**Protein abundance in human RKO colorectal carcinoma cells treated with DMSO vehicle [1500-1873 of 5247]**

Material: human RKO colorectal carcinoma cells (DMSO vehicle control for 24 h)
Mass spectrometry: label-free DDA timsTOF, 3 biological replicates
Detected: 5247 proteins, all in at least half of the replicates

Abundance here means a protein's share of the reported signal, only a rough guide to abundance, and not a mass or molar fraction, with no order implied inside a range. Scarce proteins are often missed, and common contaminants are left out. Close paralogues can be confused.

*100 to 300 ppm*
gene_name	accession	protein_name
ACP1	P24666	Low molecular weight phosphotyrosine protein phosphatase
ADRM1	Q16186	Proteasomal ubiquitin receptor ADRM1
AGL	P35573	Glycogen debranching enzyme
AP1B1	Q10567	AP-1 complex subunit beta-1
AP3B1	O00203	AP-3 complex subunit beta-1
APPL1	Q9UKG1	DCC-interacting protein 13-alpha
ATAD3B	Q5T9A4	ATPase family AAA domain-containing protein 3B
ATP5PD	O75947	ATP synthase peripheral stalk subunit d, mitochondrial
ATP6V1B2	P21281	V-type proton ATPase subunit B, brain isoform
AUP1	Q9Y679	Lipid droplet-regulating VLDL assembly factor AUP1
BLVRA	P53004	Biliverdin reductase A
BRD4	O60885	Bromodomain-containing protein 4
CALB2	P22676	Calretinin
CBX8	Q9HC52	Chromobox protein homolog 8
CCNK	O75909	Cyclin-K
CDK2	P24941	Cyclin-dependent kinase 2
CHCHD2P9	Q5T1J5	Putative coiled-coil-helix-coiled-coil-helix domain-containing protein CHCHD2P9, mitochondrial
CIAO1	O76071	Probable cytosolic iron-sulfur protein assembly protein CIAO1
CNN2	Q99439	Calponin-2
CNOT3	O75175	CCR4-NOT transcription complex subunit 3
CRK	P46108	Adapter molecule crk
CRNKL1	Q9BZJ0	Crooked neck-like protein 1
CSNK2A1	P68400	Casein kinase II subunit alpha
CSTB	P04080	Cystatin-B
CSTF1	Q05048	Cleavage stimulation factor subunit 1
CTTNBP2NL	Q9P2B4	CTTNBP2 N-terminal-like protein
DAD1	P61803	Dolichyl-diphosphooligosaccharide--protein glycosyltransferase subunit DAD1
DCAF1	Q9Y4B6	DDB1- and CUL4-associated factor 1
DCTN2	Q13561	Dynactin subunit 2
DDX51	Q8N8A6	ATP-dependent RNA helicase DDX51
DHODH	Q02127	Dihydroorotate dehydrogenase (quinone), mitochondrial
DHX29	Q7Z478	ATP-dependent RNA helicase DHX29
DNAJC3	Q13217	DnaJ homolog subfamily C member 3
DNAJC9	Q8WXX5	DnaJ homolog subfamily C member 9
DPM1	O60762	Dolichol-phosphate mannosyltransferase subunit 1
ECT2	Q9H8V3	Protein ECT2
EDC3	Q96F86	Enhancer of mRNA-decapping protein 3
EHD4	Q9H223	EH domain-containing protein 4
EHMT1	Q9H9B1	Histone-lysine N-methyltransferase EHMT1
ELOB	Q15370	Elongin-B
EPB41	P11171	Protein 4.1
ERCC6L	Q2NKX8	DNA excision repair protein ERCC-6-like
EXOSC1	Q9Y3B2	Exosome complex component CSL4
EXOSC4	Q9NPD3	Exosome complex component RRP41
EXOSC7	Q15024	Exosome complex component RRP42
FANCI	Q9NVI1	Fanconi anemia group I protein
FASTKD2	Q9NYY8	FAST kinase domain-containing protein 2, mitochondrial
GAR1	Q9NY12	H/ACA ribonucleoprotein complex subunit 1
GBE1	Q04446	1,4-alpha-glucan-branching enzyme
GIT1	Q9Y2X7	ARF GTPase-activating protein GIT1
GPKOW	Q92917	G-patch domain and KOW motifs-containing protein
GPS1	Q13098	COP9 signalosome complex subunit 1
GTF3C3	Q9Y5Q9	General transcription factor 3C polypeptide 3
HDHD5	Q9BXW7	Haloacid dehalogenase-like hydrolase domain-containing 5
HELLS	Q9NRZ9	Lymphoid-specific helicase
HMOX1	P09601	Heme oxygenase 1
HPDL	Q96IR7	4-hydroxyphenylpyruvate dioxygenase-like protein
IDH2	P48735	Isocitrate dehydrogenase [NADP], mitochondrial
KDM1A	O60341	Lysine-specific histone demethylase 1A
KDM2A	Q9Y2K7	Lysine-specific demethylase 2A
LACTB2	Q53H82	Endoribonuclease LACTB2
LAMTOR1	Q6IAA8	Ragulator complex protein LAMTOR1
LBR	Q14739	Delta(14)-sterol reductase LBR
LSM12	Q3MHD2	Protein LSM12
MAK16	Q9BXY0	Protein MAK16 homolog
MAPK14	Q16539	Mitogen-activated protein kinase 14
METTL1	Q9UBP6	tRNA (guanine-N(7)-)-methyltransferase
METTL3	Q86U44	N(6)-adenosine-methyltransferase catalytic subunit METTL3
MGME1	Q9BQP7	Mitochondrial genome maintenance exonuclease 1
MMUT	P22033	Methylmalonyl-CoA mutase, mitochondrial
MRPL38	Q96DV4	Large ribosomal subunit protein mL38
MRRF	Q96E11	Ribosome-recycling factor, mitochondrial
MTA1	Q13330	Metastasis-associated protein MTA1
NAP1L1	P55209	Nucleosome assembly protein 1-like 1
NCLN	Q969V3	BOS complex subunit NCLN
NGDN	Q8NEJ9	Neuroguidin
NLN	Q9BYT8	Neurolysin, mitochondrial
NMD3	Q96D46	60S ribosomal export protein NMD3
NOL7	Q9UMY1	U3 small nucleolar RNA-associated protein NOL7
NUSAP1	Q9BXS6	Nucleolar and spindle-associated protein 1
OTUB1	Q96FW1	Ubiquitin thioesterase OTUB1
PALS2	Q9NZW5	Protein PALS2
PFN2	P35080	Profilin-2
PKN2	Q16513	Serine/threonine-protein kinase N2
PLOD1	Q02809	Procollagen-lysine,2-oxoglutarate 5-dioxygenase 1
POLR1C	O15160	DNA-directed RNA polymerases I and III subunit RPAC1
PPHLN1	Q8NEY8	Periphilin-1
PPP1CB	P62140	Serine/threonine-protein phosphatase PP1-beta catalytic subunit
PPP1R10	Q96QC0	Serine/threonine-protein phosphatase 1 regulatory subunit 10
PPWD1	Q96BP3	Peptidylprolyl isomerase domain and WD repeat-containing protein 1
PSMA2	P25787	Proteasome subunit alpha type-2
PSMD8	P48556	26S proteasome non-ATPase regulatory subunit 8
PTRH2	Q9Y3E5	Peptidyl-tRNA hydrolase 2, mitochondrial
RABGAP1	Q9Y3P9	Rab GTPase-activating protein 1
RBM22	Q9NW64	Pre-mRNA-splicing factor RBM22
RBM34	P42696	RNA-binding protein 34
REEP5	Q00765	Receptor expression-enhancing protein 5
RFC3	P40938	Replication factor C subunit 3
RHOG	P84095	Rho-related GTP-binding protein RhoG
RNPEP	Q9H4A4	Aminopeptidase B
RNPS1	Q15287	RNA-binding protein with serine-rich domain 1
ROMO1	P60602	Reactive oxygen species modulator 1
RRP7A	Q9Y3A4	Ribosomal RNA-processing protein 7 homolog A
RSF1	Q96T23	Remodeling and spacing factor 1
S100A16	Q96FQ6	Protein S100-A16
SCAMP1	O15126	Secretory carrier-associated membrane protein 1
SCFD1	Q8WVM8	Sec1 family domain-containing protein 1
SEC24B	O95487	Protein transport protein Sec24B
SEC61B	P60468	Protein transport protein Sec61 subunit beta
SEPTIN6	Q14141	Septin-6
SERPINB1	P30740	Leukocyte elastase inhibitor
SETDB1	Q15047	Histone-lysine N-methyltransferase SETDB1
SF3B6	Q9Y3B4	Splicing factor 3B subunit 6
SNRPE	P62304	Small nuclear ribonucleoprotein E
SNRPGP15	A8MWD9	Putative small nuclear ribonucleoprotein G-like protein 15
SNX5	Q9Y5X3	Sorting nexin-5
SRM	P19623	Spermidine synthase
SUGP2	Q8IX01	SURP and G-patch domain-containing protein 2
TAGLN2	P37802	Transgelin-2
TELO2	Q9Y4R8	Telomere length regulation protein TEL2 homolog
TEX10	Q9NXF1	Testis-expressed protein 10
TFG	Q92734	Protein TFG
TIGAR	Q9NQ88	Fructose-2,6-bisphosphatase TIGAR
TIMM23	O14925	Mitochondrial import inner membrane translocase subunit Tim23
TMA7	Q9Y2S6	Translation machinery-associated protein 7
TMEM214	Q6NUQ4	Transmembrane protein 214
TMEM263	Q8WUH6	Transmembrane protein 263
TOMM20	Q15388	Mitochondrial import receptor subunit TOM20 homolog
TRA2B	P62995	Transformer-2 protein homolog beta
TRIP6	Q15654	Thyroid receptor-interacting protein 6
TRRAP	Q9Y4A5	Transformation/transcription domain-associated protein
TUBG1	P23258	Tubulin gamma-1 chain
TXNDC17	Q9BRA2	Thioredoxin domain-containing protein 17
UBE2K	P61086	Ubiquitin-conjugating enzyme E2 K
UBE2S	Q16763	Ubiquitin-conjugating enzyme E2 S
USP8	P40818	Ubiquitin carboxyl-terminal hydrolase 8
UTP25	Q68CQ4	U3 small nucleolar RNA-associated protein 25 homolog
VAMP3	Q15836	Vesicle-associated membrane protein 3
WDR18	Q9BV38	WD repeat-containing protein 18
WIPF2	Q8TF74	WAS/WASL-interacting protein family member 2
YTHDF3	Q7Z739	YTH domain-containing family protein 3
ZNF598	Q86UK7	E3 ubiquitin-protein ligase ZNF598

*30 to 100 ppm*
symbol	accession	protein
AAK1	Q2M2I8	AP2-associated protein kinase 1
AAMP	Q13685	Angio-associated migratory cell protein
AARS2	Q5JTZ9	Alanine--tRNA ligase, mitochondrial
ACBD3	Q9H3P7	Golgi resident protein GCP60
ACTBL2	Q562R1	Beta-actin-like protein 2
ADK	P55263	Adenosine kinase
AK2	P54819	Adenylate kinase 2, mitochondrial
AKAP1	Q92667	A-kinase anchor protein 1, mitochondrial
AKAP8	O43823	A-kinase anchor protein 8
ANKLE2	Q86XL3	Ankyrin repeat and LEM domain-containing protein 2
AP1M1	Q9BXS5	AP-1 complex subunit mu-1
ARFGAP1	Q8N6T3	ADP-ribosylation factor GTPase-activating protein 1
ARHGAP1	Q07960	Rho GTPase-activating protein 1
ARPC1A	Q92747	Actin-related protein 2/3 complex subunit 1A
ASMTL	O95671	Probable bifunctional dTTP/UTP pyrophosphatase/methyltransferase protein
ATP5ME	P56385	ATP synthase F(0) complex subunit e, mitochondrial
ATP6V0A1	Q93050	V-type proton ATPase 116 kDa subunit a 1
ATXN10	Q9UBB4	Ataxin-10
CALM1	P0DP23	Calmodulin-1
CAPZA2	P47755	F-actin-capping protein subunit alpha-2
CCNT1	O60563	Cyclin-T1
CD44	P16070	CD44 antigen
CDC27	P30260	Cell division cycle protein 27 homolog
CDCA2	Q69YH5	Cell division cycle-associated protein 2
CENPF	P49454	Centromere protein F
CERT1	Q9Y5P4	Ceramide transfer protein
CHAMP1	Q96JM3	Chromosome alignment-maintaining phosphoprotein 1
CHCHD6	Q9BRQ6	MICOS complex subunit MIC25
CHMP2A	O43633	Charged multivesicular body protein 2a
CIAPIN1	Q6FI81	Anamorsin
CISD1	Q9NZ45	CDGSH iron-sulfur domain-containing protein 1
CMSS1	Q9BQ75	Protein CMSS1
COPS7A	Q9UBW8	COP9 signalosome complex subunit 7a
CPT1A	P50416	Carnitine O-palmitoyltransferase 1, liver isoform
CRABP2	P29373	Cellular retinoic acid-binding protein 2
CSNK1D	P48730	Casein kinase I isoform delta
CTBP2	P56545	C-terminal-binding protein 2
CTNNA1	P35221	Catenin alpha-1
DDAH1	O94760	N(G),N(G)-dimethylarginine dimethylaminohydrolase 1
DDI2	Q5TDH0	Protein DDI1 homolog 2
DDRGK1	Q96HY6	DDRGK domain-containing protein 1
DDX52	Q9Y2R4	Probable ATP-dependent RNA helicase DDX52
DENR	O43583	Density-regulated protein
DNAAF5	Q86Y56	Dynein axonemal assembly factor 5
DNAJC11	Q9NVH1	DnaJ homolog subfamily C member 11
DNAJC13	O75165	DnaJ homolog subfamily C member 13
DUS3L	Q96G46	tRNA-dihydrouridine(47) synthase [NAD(P)(+)]-like
ECI2	O75521	Enoyl-CoA delta isomerase 2
EIF2B4	Q9UI10	Translation initiation factor eIF2B subunit delta
EIF3M	Q7L2H7	Eukaryotic translation initiation factor 3 subunit M
ELF1	P32519	ETS-related transcription factor Elf-1
ENO2	P09104	Gamma-enolase
ERH	P84090	Enhancer of rudimentary homolog
ERI1	Q8IV48	3'-5' exoribonuclease 1
ERP29	P30040	Endoplasmic reticulum resident protein 29
ESD	P10768	S-formylglutathione hydrolase
EXOC5	O00471	Exocyst complex component 5
EXOSC6	Q5RKV6	Exosome complex component MTR3
FERMT1	Q9BQL6	Fermitin family homolog 1
FHOD1	Q9Y613	FH1/FH2 domain-containing protein 1
FKBP10	Q96AY3	Peptidyl-prolyl cis-trans isomerase FKBP10
FKBP15	Q5T1M5	FK506-binding protein 15
FMNL3	Q8IVF7	Formin-like protein 3
GBF1	Q92538	Golgi-specific brefeldin A-resistance guanine nucleotide exchange factor 1
GCFC2	P16383	Intron Large complex component GCFC2
GEMIN4	P57678	Gem-associated protein 4
GGCT	O75223	Gamma-glutamylcyclotransferase
GMPPB	Q9Y5P6	Mannose-1-phosphate guanylyltransferase catalytic subunit beta
GNG12	Q9UBI6	Guanine nucleotide-binding protein G(I)/G(S)/G(O) subunit gamma-12
GOLGA4	Q13439	Golgin subfamily A member 4
GOLGB1	Q14789	Golgin subfamily B member 1
GPATCH8	Q9UKJ3	G patch domain-containing protein 8
GPC1	P35052	Glypican-1
GPT2	Q8TD30	Alanine aminotransferase 2
GRHPR	Q9UBQ7	Glyoxylate reductase/hydroxypyruvate reductase
GTF2B	Q00403	Transcription initiation factor IIB
GYG1	P46976	Glycogenin-1
H2AC4	P04908	Histone H2A type 1-B/E
HACD3	Q9P035	Very-long-chain (3R)-3-hydroxyacyl-CoA dehydratase 3
HAGH	Q16775	Hydroxyacylglutathione hydrolase, mitochondrial
HEXB	P07686	Beta-hexosaminidase subunit beta
HMGA2	P52926	High mobility group protein HMGI-C
HMGN4	O00479	High mobility group nucleosome-binding domain-containing protein 4
HNRNPAB	Q99729	Heterogeneous nuclear ribonucleoprotein A/B
HNRNPLL	Q8WVV9	Heterogeneous nuclear ribonucleoprotein L-like
HSPBP1	Q9NZL4	Hsp70-binding protein 1
ICAM1	P05362	Intercellular adhesion molecule 1
IGF2R	P11717	Cation-independent mannose-6-phosphate receptor
KIF1C	O43896	Kinesin-like protein KIF1C
KIF4A	O95239	Chromosome-associated kinesin KIF4A
KRI1	Q8N9T8	Protein KRI1 homolog
KYAT3	Q6YP21	Kynurenine--oxoglutarate transaminase 3
LARP4	Q71RC2	La-related protein 4
LARP7	Q4G0J3	La-related protein 7
LARS2	Q15031	Leucine--tRNA ligase, mitochondrial
LAS1L	Q9Y4W2	Ribosomal biogenesis protein LAS1L
LRRFIP1	Q32MZ4	Leucine-rich repeat flightless-interacting protein 1
LSM14B	Q9BX40	Protein LSM14 homolog B
LSM6	P62312	U6 snRNA-associated Sm-like protein LSm6
MAP1S	Q66K74	Microtubule-associated protein 1S
MAP2K4	P45985	Dual specificity mitogen-activated protein kinase kinase 4
MAP7D1	Q3KQU3	MAP7 domain-containing protein 1
MARS2	Q96GW9	Methionine--tRNA ligase, mitochondrial
MAVS	Q7Z434	Mitochondrial antiviral-signaling protein
MBOAT7	Q96N66	Membrane-bound acylglycerophosphatidylinositol O-acyltransferase MBOAT7
MCMBP	Q9BTE3	Mini-chromosome maintenance complex-binding protein
MED1	Q15648	Mediator of RNA polymerase II transcription subunit 1
MFAP1	P55081	Microfibrillar-associated protein 1
MIA3	Q5JRA6	Transport and Golgi organization protein 1 homolog
MOGS	Q13724	Mannosyl-oligosaccharide glucosidase
MORC3	Q14149	MORC family CW-type zinc finger protein 3
MRPL45	Q9BRJ2	Large ribosomal subunit protein mL45
MRPS25	P82663	Small ribosomal subunit protein mS25
MRPS7	Q9Y2R9	Small ribosomal subunit protein uS7m
NDC1	Q9BTX1	Nucleoporin NDC1
NDUFA7	O95182	NADH dehydrogenase [ubiquinone] 1 alpha subcomplex subunit 7
NDUFV1	P49821	NADH dehydrogenase [ubiquinone] flavoprotein 1, mitochondrial
NEMF	O60524	Ribosome quality control complex subunit NEMF
NFKB1	P19838	Nuclear factor NF-kappa-B p105 subunit
NFS1	Q9Y697	Cysteine desulfurase
NHLRC2	Q8NBF2	NHL repeat-containing protein 2
NOC4L	Q9BVI4	Nucleolar complex protein 4 homolog
NUP37	Q8NFH4	Nucleoporin Nup37
OCIAD1	Q9NX40	OCIA domain-containing protein 1
PAK1	Q13153	Serine/threonine-protein kinase PAK 1
PCM1	Q15154	Pericentriolar material 1 protein
PDCD10	Q9BUL8	Programmed cell death protein 10
PFKL	P17858	ATP-dependent 6-phosphofructokinase, liver type
PI4K2A	Q9BTU6	Phosphatidylinositol 4-kinase type 2-alpha
PLP2	Q04941	Proteolipid protein 2
PLS1	Q14651	Plastin-1
PNO1	Q9NRX1	RNA-binding protein PNO1
POGZ	Q7Z3K3	Pogo transposable element with ZNF domain
POLDIP2	Q9Y2S7	Polymerase delta-interacting protein 2
PPIL4	Q8WUA2	Peptidyl-prolyl cis-trans isomerase-like 4
PPP1R7	Q15435	Protein phosphatase 1 regulatory subunit 7
PPP1R9B	Q96SB3	Neurabin-2
PRDX3	P30048	Thioredoxin-dependent peroxide reductase, mitochondrial
PRPS2	P11908	Ribose-phosphate pyrophosphokinase 2
PSMG1	O95456	Proteasome assembly chaperone 1
PTBP3	O95758	Polypyrimidine tract-binding protein 3
PTPN23	Q9H3S7	Tyrosine-protein phosphatase non-receptor type 23
PUM1	Q14671	Pumilio homolog 1
PURA	Q00577	Transcriptional activator protein Pur-alpha
PYCR3	Q53H96	Pyrroline-5-carboxylate reductase 3
QSOX2	Q6ZRP7	Sulfhydryl oxidase 2
RAB10	P61026	Ras-related protein Rab-10
RAB13	P51153	Ras-related protein Rab-13
RAB22A	Q9UL26	Ras-related protein Rab-22A
RAB35	Q15286	Ras-related protein Rab-35
RAB3IP	Q96QF0	Rab-3A-interacting protein
RABGGTA	Q92696	Geranylgeranyl transferase type-2 subunit alpha
RAVER1	Q8IY67	Ribonucleoprotein PTB-binding 1
RBBP6	Q7Z6E9	E3 ubiquitin-protein ligase RBBP6
RFC5	P40937	Replication factor C subunit 5
RGS10	O43665	Regulator of G-protein signaling 10
RIOX1	Q9H6W3	Ribosomal oxygenase 1
RMDN1	Q96DB5	Regulator of microtubule dynamics protein 1
RMDN3	Q96TC7	Regulator of microtubule dynamics protein 3
RPA2	P15927	Replication protein A 32 kDa subunit
RPF2	Q9H7B2	Ribosome production factor 2 homolog
RPIA	P49247	Ribose-5-phosphate isomerase
RPS24	P62847	Small ribosomal subunit protein eS24
RPS29	P62273	Small ribosomal subunit protein uS14
RPUSD2	Q8IZ73	Pseudouridylate synthase RPUSD2
SAMM50	Q9Y512	Sorting and assembly machinery component 50 homolog
SCCPDH	Q8NBX0	Saccharopine dehydrogenase-like oxidoreductase
SEC24D	O94855	Protein transport protein Sec24D
SEC31A	O94979	Protein transport protein Sec31A
SFXN3	Q9BWM7	Sideroflexin-3
SGTA	O43765	Small glutamine-rich tetratricopeptide repeat-containing protein alpha
SH3BP1	Q9Y3L3	SH3 domain-binding protein 1
SH3GLB2	Q9NR46	Endophilin-B2
SLC16A1	P53985	Monocarboxylate transporter 1
SLC1A5	Q15758	Neutral amino acid transporter B(0)
SLC25A10	Q9UBX3	Mitochondrial dicarboxylate carrier
SLC25A4	P12235	ADP/ATP translocase 1
SLC38A5	Q8WUX1	Sodium-coupled neutral amino acid transporter 5
SPAG9	O60271	C-Jun-amino-terminal kinase-interacting protein 4
SPOUT1	Q5T280	28S rRNA (uridine-N(3))-methyltransferase
SRSF5	Q13243	Serine/arginine-rich splicing factor 5
STAG2	Q8N3U4	Cohesin subunit SA-2
STAT3	P40763	Signal transducer and activator of transcription 3
STK10	O94804	Serine/threonine-protein kinase 10
STT3B	Q8TCJ2	Dolichyl-diphosphooligosaccharide--protein glycosyltransferase subunit STT3B
STX17	P56962	Syntaxin-17
SUMO2	P61956	Small ubiquitin-related modifier 2
SUZ12	Q15022	Polycomb protein SUZ12
SWAP70	Q9UH65	Switch-associated protein 70
SYNE2	Q8WXH0	Nesprin-2
SYPL1	Q16563	Synaptophysin-like protein 1
TACC1	O75410	Transforming acidic coiled-coil-containing protein 1
TBL2	Q9Y4P3	Transducin beta-like protein 2
TFIP11	Q9UBB9	Tuftelin-interacting protein 11
THOC5	Q13769	THO complex subunit 5
THUMPD1	Q9NXG2	THUMP domain-containing protein 1
TIAL1	Q01085	Nucleolysin TIAR
TK1	P04183	Thymidine kinase, cytosolic
TM9SF3	Q9HD45	Transmembrane 9 superfamily member 3
TMEM43	Q9BTV4	Transmembrane protein 43
TMF1	P82094	TATA element modulatory factor
TNKS1BP1	Q9C0C2	182 kDa tankyrase-1-binding protein
TOR1AIP2	Q8NFQ8	Torsin-1A-interacting protein 2
TOR4A	Q9NXH8	Torsin-4A
TP53BP2	Q13625	Apoptosis-stimulating of p53 protein 2
TPT1	P13693	Translationally-controlled tumor protein
TRAF2	Q12933	TNF receptor-associated factor 2
TRIM32	Q13049	E3 ubiquitin-protein ligase TRIM32
TRIP11	Q15643	Thyroid receptor-interacting protein 11
TRMT5	Q32P41	tRNA (guanine(37)-N(1))-methyltransferase
TRMT61A	Q96FX7	tRNA (adenine(58)-N(1))-methyltransferase catalytic subunit TRMT61A
TRNT1	Q96Q11	CCA tRNA nucleotidyltransferase 1, mitochondrial
TRUB1	Q8WWH5	Pseudouridylate synthase TRUB1
TSG101	Q99816	Tumor susceptibility gene 101 protein
UBE3A	Q05086	Ubiquitin-protein ligase E3A
UCK2	Q9BZX2	Uridine-cytidine kinase 2
USP15	Q9Y4E8	Ubiquitin carboxyl-terminal hydrolase 15
USP36	Q9P275	Ubiquitin carboxyl-terminal hydrolase 36
USP39	Q53GS9	Ubiquitin carboxyl-terminal hydrolase 39
UTP6	Q9NYH9	U3 small nucleolar RNA-associated protein 6 homolog
VPS26A	O75436	Vacuolar protein sorting-associated protein 26A
WAC	Q9BTA9	WW domain-containing adapter protein with coiled-coil
WASF2	Q9Y6W5	Actin-binding protein WASF2
WDR75	Q8IWA0	WD repeat-containing protein 75
WDR77	Q9BQA1	Methylosome protein WDR77
XRCC1	P18887	DNA repair protein XRCC1
XYLB	O75191	Xylulose kinase
YKT6	O15498	Synaptobrevin homolog YKT6
YTHDF1	Q9BYJ9	YTH domain-containing family protein 1
ZNF207	O43670	BUB3-interacting and GLEBS motif-containing protein ZNF207
ZRANB2	O95218	Zinc finger Ran-binding domain-containing protein 2
ZW10	O43264	Centromere/kinetochore protein zw10 homolog